# Saccharomyces cerevisiae AP-1 complex subunit sigma-1 (APS1) [P35181]

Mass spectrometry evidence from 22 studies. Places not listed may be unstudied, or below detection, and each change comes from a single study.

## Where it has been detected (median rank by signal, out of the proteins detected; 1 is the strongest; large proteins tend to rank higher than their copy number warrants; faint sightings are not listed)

cultured cells: #1900 of 4000 (20 studies, middle half 1600 to 2300)

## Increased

tunicamycin (4 h) vs untreated — wild-type Saccharomyces cerevisiae cells grown in SCD medium — 1.6-fold (n=4)
8 mM DTT (2 h) vs untreated — whole-cell homogenate of Saccharomyces cerevisiae (strain SSY122) cells grown in SCD medium — 1.8-fold (n=3)

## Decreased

nitrogen limitation (C/N 50) vs carbon limitation — Saccharomyces cerevisiae chemostat cultures at dilution rate 0.2 per hour — 1.6-fold (n=2)

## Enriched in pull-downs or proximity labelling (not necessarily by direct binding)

eGFP-Atg8 pull-down (wild-type Ede1) vs untagged control — anti-GFP pull-downs from rapamycin-treated Saccharomyces cerevisiae cells — quantified only in Atg8 with Ede1 (n=4)
eGFP-Atg8 pull-down (Ede1 AIM mutant) vs untagged control — anti-GFP pull-downs from rapamycin-treated Saccharomyces cerevisiae cells — quantified only in Atg8 with Ede1 AIM mutant (n=4)